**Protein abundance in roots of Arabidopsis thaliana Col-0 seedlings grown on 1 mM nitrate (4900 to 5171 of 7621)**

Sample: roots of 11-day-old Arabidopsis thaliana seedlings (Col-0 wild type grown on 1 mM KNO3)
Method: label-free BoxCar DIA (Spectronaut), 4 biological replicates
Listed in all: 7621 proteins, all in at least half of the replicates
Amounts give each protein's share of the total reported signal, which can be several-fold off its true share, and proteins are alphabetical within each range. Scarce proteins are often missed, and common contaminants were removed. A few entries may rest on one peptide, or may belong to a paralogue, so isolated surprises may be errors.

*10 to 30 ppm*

| Gene name | Description |
| --- | --- |
| AAE15 | Long-chain-fatty-acid--[acyl-carrier-protein] ligase AEE15, chloroplastic |
| AAE5 | Probable acyl-activating enzyme 5, peroxisomal |
| AAP1 | Amino acid permease 1 |
| ABCF3 | ABC transporter F family member 3 |
| ACBP1 | Acyl-CoA-binding domain-containing protein 1 |
| ACH2 | Acyl-CoA hydrolase 2 |
| ACLA-3 | ATP-citrate synthase alpha chain protein 3 |
| ACO4 | 1-aminocyclopropane-1-carboxylate oxidase 4 |
| ADH1 | Alcohol dehydrogenase class-P |
| AEE10 | Probable acyl-activating enzyme 10 |
| AERO2 | Endoplasmic reticulum oxidoreductin-2 |
| AHA11 | ATPase 11, plasma membrane-type |
| AHP1 | Histidine-containing phosphotransfer protein 1 |
| AIG2LB | AIG2-like protein B |
| ALDH3F1 | Aldehyde dehydrogenase family 3 member F1 |
| APR1 | 5'-adenylylsulfate reductase 1, chloroplastic |
| APUM3 | Pumilio homolog 3 |
| ARC5 | Dynamin-like protein ARC5 |
| ASN3 | Asparagine synthetase [glutamine-hydrolyzing] 3 |
| At1g03350 | BSD domain-containing protein |
| At1g04900 | NADH dehydrogenase ubiquinone complex I%2C assembly factor-like protein (DUF185) |
| At1g07360 | Zinc finger CCCH domain-containing protein 4 |
| At1g09400 | Putative 12-oxophytodienoate reductase-like protein 1 |
| At1g10380 | Putative membrane lipoprotein |
| At1g14010 | Transmembrane emp24 domain-containing protein p24delta7 |
| AT1G14130 | 2-oxoglutarate (2OG) and Fe(II)-dependent oxygenase superfamily protein |
| At1g14160 | CASP-like protein 1A1 |
| At1g14210 | Ribonuclease T2 family protein |
| At1g15470 | Transducin/WD40 repeat-like superfamily protein |
| At1g19710 | UDP-Glycosyltransferase superfamily protein |
| At1g30880 | Uncharacterized protein |
| At1g33170 | Probable methyltransferase PMT18 |
| At1g33610 | Leucine-rich repeat (LRR) family protein |
| At1g42480 | TLR4 regulator/MIR-interacting MSAP protein |
| At1g48650 | DExH-box ATP-dependent RNA helicase DExH3 |
| At1g52670 | Single hybrid motif superfamily protein |
| At1g53070 | Lectin-like protein At1g53070 |
| At1g53760 | K+-H+ exchange-like protein |
| At1g55070 | Putative F-box protein At1g55070 |
| At1g56700 | Peptidase C15%2C pyroglutamyl peptidase I-like protein |
| At1g64490 | DEK%2C chromatin associated protein |
| At1g64650 | Major facilitator superfamily protein |
| At1g65900 | plant/protein |
| At1g69510 | cAMP-regulated phosphoprotein 19-related protein |
| At1g71790 | F-actin-capping protein subunit beta |
| At1g72340 | NagB/RpiA/CoA transferase-like superfamily protein |
| At1g77710 | Ubiquitin-fold modifier 1 |
| At2g02050 | NADH dehydrogenase [ubiquinone] 1 beta subcomplex subunit 7 |
| At2g14680 | myosin heavy chain-like protein |
| At2g19160 | Core-2/I-branching beta-1%2C6-N-acetylglucosaminyltransferase family protein |
| At2g22530 | Alkaline-phosphatase-like family protein |
| At2g24990 | Serine/threonine-protein kinase Rio1 |
| At2g25520 | Probable sugar phosphate/phosphate translocator At2g25520 |
| At2g25760 | Protein kinase family protein |
| At2g28040 | Eukaryotic aspartyl protease family protein |
| At2g28360 | SIT4 phosphatase-associated family protein |
| At2g30270 | Protein LURP-one-related 7 |
| At2g33840 | Tyrosine--tRNA ligase 1, cytoplasmic |
| At2g34750 | RNA polymerase I specific transcription initiation factor RRN3 protein |
| At2g44730 | Alcohol dehydrogenase transcription factor Myb/SANT-like family protein |
| At2g47970 | NPL4-like protein 2 |
| At3g03160 | B-cell receptor-associated-like protein |
| At3g05760 | C2H2 and C2HC zinc fingers superfamily protein |
| At3g07680 | Transmembrane emp24 domain-containing protein p24beta2 |
| AT3G07750 | 3'-5'-exoribonuclease family protein |
| At3g07810 | RNA-binding (RRM/RBD/RNP motifs) family protein |
| AT3G08600 | transmembrane protein%2C putative (DUF1191) |
| At3g08890 | DUF538 family protein |
| At3g08960 | ARM repeat superfamily protein |
| At3g12050 | Aha1 domain-containing protein |
| At3g13224 | RNA-binding (RRM/RBD/RNP motifs) family protein |
| At3g13620 | Probable polyamine transporter At3g13620 |
| At3g15890 | PTI1-like tyrosine-protein kinase At3g15890 |
| At3g19950 | E3 ubiquitin-protein ligase RING1-like |
| At3g20080 | cytochrome P450%2C family 705%2C subfamily A%2C polypeptide 15 |
| At3g26770 | NAD(P)-binding Rossmann-fold superfamily protein |
| At3g27200 | Cupredoxin superfamily protein |
| At3g27770 | plant/protein |
| At3g45310 | Thiol protease aleurain-like |
| At3g45740 | hydrolase family protein / HAD-superfamily protein |
| At3g50140 | transmembrane protein%2C putative (DUF247) |
| At3g53970 | Probable proteasome inhibitor |
| At3g55290 | NAD(P)-binding Rossmann-fold superfamily protein |
| At3g59650 | mitochondrial ribosomal protein L51/S25/CI-B8 family protein |
| At4g00755 | F-box protein At4g00755 |
| At4g08140 | 26S proteasome non-ATPase regulatory subunit-like protein |
| At4g10140 | transmembrane protein |
| AT4G12330 | cytochrome P450%2C family 706%2C subfamily A%2C polypeptide 7 |
| AT4G14280 | ARM repeat superfamily protein |
| At4g15770 | RNA binding protein |
| At4g19610 | nucleotide/nucleic acid binding protein |
| At4g28330 | pyrroline-5-carboxylate reductase |
| At4g29590 | S-adenosyl-L-methionine-dependent methyltransferases superfamily protein |
| At4g37480 | Chaperone DnaJ-domain superfamily protein |
| At5g10050 | NAD(P)-binding Rossmann-fold superfamily protein |
| At5g10290 | Probable LRR receptor-like serine/threonine-protein kinase At5g10290 |
| At5g11500 | coiled-coil protein |
| At5g11600 | Uncharacterized protein At5g11600 |
| At5g11910 | alpha/beta-Hydrolases superfamily protein |
| At5g15870 | glycosyl hydrolase family 81 protein |
| At5g22880 | Histone H2B.10 |
| At5g24810 | ABC1 family protein |
| At5g34940 | Heparanase-like protein 3 |
| At5g40190 | RNA ligase/cyclic nucleotide phosphodiesterase family protein |
| AT5G43140 | Peroxisomal membrane 22 kDa (Mpv17/PMP22) family protein |
| AT5G46020 | 28 kDa heat/acid-stable phosphoprotein-like protein |
| AT5G46840 | RNA-binding (RRM/RBD/RNP motifs) family protein |
| At5g49930 | zinc knuckle (CCHC-type) family protein |
| At5g49950 | alpha/beta-Hydrolases superfamily protein |
| AT5G50550 | Transducin/WD40 repeat-like superfamily protein |
| At5g53140 | Probable protein phosphatase 2C 76 |
| At5g66910 | Probable disease resistance protein At5g66910 |
| At5g67130 | PI-PLC X domain-containing protein At5g67130 |
| ATJ6 | Chaperone protein dnaJ 6 |
| BBD2 | Bifunctional nuclease 2 |
| BGAL1 | Beta-galactosidase 1 |
| BOLA2 | Protein BOLA2 |
| BSK5 | Serine/threonine-protein kinase BSK5 |
| BTAF1 | TATA-binding protein-associated factor BTAF1 |
| BZIP18 | bZIP transcription factor 18 |
| CAMTA2 | Calmodulin-binding transcription activator 2 |
| CDC25 | Dual specificity phosphatase Cdc25 |
| CDC5 | Cell division cycle 5-like protein |
| CHR28 | Helicase-like transcription factor CHR28 |
| CKA3 | Casein kinase II subunit alpha-3 |
| CKB3 | Casein kinase II subunit beta-3 |
| CLAMT | Carlactonoate CLA methyltransferase |
| CML23 | Probable calcium-binding protein CML23 |
| COBL2 | COBRA-like protein 2 |
| COX6B-1 | Cytochrome c oxidase subunit 6b-1 |
| CPK33 | Calcium-dependent protein kinase 33 |
| CPL2 | RNA polymerase II C-terminal domain phosphatase-like 2 |
| CPX1 | Coproporphyrinogen-III oxidase 1, chloroplastic |
| CSP1 | Cold shock protein 1 |
| CTU2 | Cytoplasmic tRNA 2-thiolation protein 2 |
| CuAOgamma2 | Amine oxidase [copper-containing] gamma 2 |
| CYP710A2 | Cytochrome P450 710A2 |
| DHS2 | Phospho-2-dehydro-3-deoxyheptonate aldolase 2, chloroplastic |
| DIR10 | Dirigent protein 10 |
| DWF5 | 7-dehydrocholesterol reductase |
| EIF2A | Eukaryotic translation initiation factor 2 subunit alpha |
| ELD1 | Glycosyltransferase-like KOBITO 1 |
| EMB2768 | Tyrosine--tRNA ligase, chloroplastic/mitochondrial |
| ENODL9 | Early nodulin-like protein 9 |
| ETO1 | Ethylene-overproduction protein 1 |
| EX2 | Protein EXECUTER 2, chloroplastic |
| EXLB1 | Expansin-like B1 |
| FIP37 | FKBP12-interacting protein of 37 kDa |
| FTB | Protein farnesyltransferase subunit beta |
| FTSH12 | ATP-dependent zinc metalloprotease FTSH 12, chloroplastic |
| GCS2 | Alpha-glucosidase 2 |
| GEM | GLABRA2 expression modulator |
| GGH1 | Gamma-glutamyl hydrolase 1 |
| GHR1 | LRR receptor-like serine/threonine-protein kinase GHR1 |
| GLP9 | Germin-like protein subfamily 1 member 8 |
| GLUTRBP | Glutamyl-tRNA reductase-binding protein, chloroplastic |
| GLY1 | Glycerol-3-phosphate dehydrogenase [NAD(+)] 2, chloroplastic |
| GMT1 | Glycosylinositol phosphorylceramide mannosyl transferase 1 |
| GOS12 | Golgi SNAP receptor complex member 1-2 |
| GPDHC1 | Glycerol-3-phosphate dehydrogenase [NAD(+)] GPDHC1, cytosolic |
| gpmA2 | 2,3-bisphosphoglycerate-dependent phosphoglycerate mutase 2 |
| GRDP1 | Glycine-rich domain-containing protein 1 |
| HCF244 | Protein HIGH CHLOROPHYLL FLUORESCENCE PHENOTYPE 244, chloroplastic |
| HCS1 | Biotin--protein ligase 1, chloroplastic |
| HEME1 | Uroporphyrinogen decarboxylase 1, chloroplastic |
| HEN4 | KH domain-containing protein HEN4 |
| HSP70-8 | Heat shock 70 kDa protein 8 |
| IAN13 | Immune-associated nucleotide-binding protein 13 |
| ICME | Isoprenylcysteine alpha-carbonyl methylesterase ICME |
| ICU11 | 2-oxoglutarate and iron-dependent oxygenase domain-containing protein ICU11 |
| KAO2 | Ent-kaurenoic acid oxidase 2 |
| KCS2 | 3-ketoacyl-CoA synthase 2 |
| KIN14M | Kinesin-like protein KIN-14M |
| LST8-1 | Target of rapamycin complex subunit LST8-1 |
| MAIL1 | Protein MAIN-LIKE 1 |
| MCM2 | DNA replication licensing factor MCM2 |
| MCTP9 | Multiple C2 domain and transmembrane region protein 9 |
| MICU | Calcium uptake protein, mitochondrial |
| MNS2 | Mannosyl-oligosaccharide 1,2-alpha-mannosidase MNS2 |
| MPK3 | Mitogen-activated protein kinase 3 |
| MS3 | 5-methyltetrahydropteroyltriglutamate--homocysteine methyltransferase 3, chloroplastic |
| MSL10 | Mechanosensitive ion channel protein 10 |
| MVP1 | Inactive GDSL esterase/lipase-like protein 25 |
| NAA10 | N-terminal acetyltransferase A complex catalytic subunit NAA10 |
| NIA1 | Nitrate reductase [NADH] 1 |
| NOC2 | Nucleolar complex-associated protein 2 |
| NTRC | NADPH-dependent thioredoxin reductase 3 |
| OSCA1.8 | Hyperosmolality-gated Ca2+ permeable channel 1.8 |
| P4H4 | Probable prolyl 4-hydroxylase 4 |
| PAE2 | Proteasome subunit alpha type-5-B |
| PARG2 | Probable poly(ADP-ribose) glycohydrolase 2 |
| PATL5 | Patellin-5 |
| PBL8 | Probable serine/threonine-protein kinase PBL8 |
| PCRK2 | Serine/threonine-protein kinase PCRK2 |
| PDF2.3 | Defensin-like protein 1 |
| PDIL5-2 | Protein disulfide-isomerase 5-2 |
| PDS5B | Sister chromatid cohesion protein PDS5 homolog B |
| PEP | RNA-binding KH domain-containing protein PEPPER |
| PER51 | Peroxidase 51 |
| PEX7 | Peroxisome biogenesis protein 7 |
| PGM48 | Plastoglobule-localized metallopeptidase 48, chloroplastic |
| PHYC | Phytochrome C |
| PIRL4 | Plant intracellular Ras-group-related LRR protein 4 |
| PLC7 | Phosphoinositide phospholipase C 7 |
| PLDBETA1 | Phospholipase D beta 1 |
| PLIM2B | LIM domain-containing protein PLIM2b |
| PME33 | Probable pectinesterase/pectinesterase inhibitor 33 |
| POLD1 | DNA polymerase delta catalytic subunit |
| PP2C42 | Probable protein phosphatase 2C 42 |
| PRA1A1 | PRA1 family protein A1 |
| PRA1B6 | PRA1 family protein B6 |
| PRDA1 | Protein PEP-RELATED DEVELOPMENT ARRESTED 1, chloroplastic |
| PSI1 | Protein PSK SIMULATOR 1 |
| PSS1 | CDP-diacylglycerol--serine O-phosphatidyltransferase 1 |
| PUB41 | U-box domain-containing protein 41 |
| PUX1 | Plant UBX domain-containing protein 1 |
| RACK1C | Small ribosomal subunit protein RACK1x |
| RAPTOR1 | Regulatory-associated protein of TOR 1 |
| RBL | Protein REBELOTE |
| REIL2 | Cytoplasmic 60S subunit biogenesis factor REI1 homolog 2 |
| RGTB1 | Geranylgeranyl transferase type-2 subunit beta 1 |
| RLK7 | Receptor-like protein kinase 7 |
| RLP4 | Receptor-like protein 4 |
| RLP51 | Receptor-like protein 51 |
| RLP54 | Receptor-like protein 54 |
| RNS1 | Ribonuclease 1 |
| RNS2 | Ribonuclease 2 |
| ROPGAP6 | Rho GTPase-activating protein 6 |
| RPL12A | Large ribosomal subunit protein bL12cz |
| RPL18AC | Large ribosomal subunit protein eL20x |
| RPP13L4 | Disease resistance RPP13-like protein 4 |
| RPT2 | Root phototropism protein 2 |
| RUS2 | Protein root UVB sensitive 2, chloroplastic |
| SBT2.2 | Subtilisin-like protease SBT2.2 |
| SCPL35 | Serine carboxypeptidase-like 35 |
| SEC221 | 25.3 kDa vesicle transport protein SEC22-1 |
| SEC5A | Exocyst complex component SEC5A |
| SKIP | SNW/SKI-interacting protein |
| SNL2 | Paired amphipathic helix protein Sin3-like 2 |
| SQE1 | Squalene epoxidase 1 |
| SRF6 | Protein STRUBBELIG-RECEPTOR FAMILY 6 |
| SUVH2 | Histone-lysine N-methyltransferase family member SUVH2 |
| SWC4 | SWR1-complex protein 4 |
| SYCO | Cysteine--tRNA ligase, chloroplastic/mitochondrial |
| SYP21 | Syntaxin-21 |
| TGA9 | Transcription factor TGA9 |
| TGD2 | Protein TRIGALACTOSYLDIACYLGLYCEROL 2, chloroplastic |
| TIC | Protein TIME FOR COFFEE |
| TIM17-2 | Mitochondrial import inner membrane translocase subunit TIM17-2 |
| TOM2AH1 | Tetraspanin-20 |
| TRI | Tropinone reductase homolog At2g29330 |
| TRO | Protein TRAUCO |
| TRX9 | Thioredoxin H9 |
| TSC10A | 3-dehydrosphinganine reductase TSC10A |
| TSC10B | 3-dehydrosphinganine reductase TSC10B |
| TTL | Uric acid degradation bifunctional protein TTL |
| TUN | UDP-glycosyltransferase TURAN |
| UBP1 | Ubiquitin carboxyl-terminal hydrolase 1 |
| UGT89A2 | UDP-glycosyltransferase 89A2 |
| UGT90A1 | UDP-glycosyltransferase 90A1 |
| UPF2 | Regulator of nonsense transcripts UPF2 |
| UXS2 | UDP-glucuronic acid decarboxylase 2 |
| VAD1 | Protein VASCULAR ASSOCIATED DEATH 1, chloroplastic |
| VIP6 | Protein CTR9 homolog |
| VPS11 | Vacuolar protein-sorting-associated protein 11 homolog |
| VPS24-1 | Vacuolar protein sorting-associated protein 24 homolog 1 |
| VPS37-1 | Vacuolar protein-sorting-associated protein 37 homolog 1 |
| WIT1 | WPP domain-interacting tail-anchored protein 1 |
| WNK1 | Serine/threonine-protein kinase WNK1 |
| XI-H | Myosin-14 |
| XLG2 | Extra-large guanine nucleotide-binding protein 2 |
| XYL2 | Putative alpha-xylosidase 2 |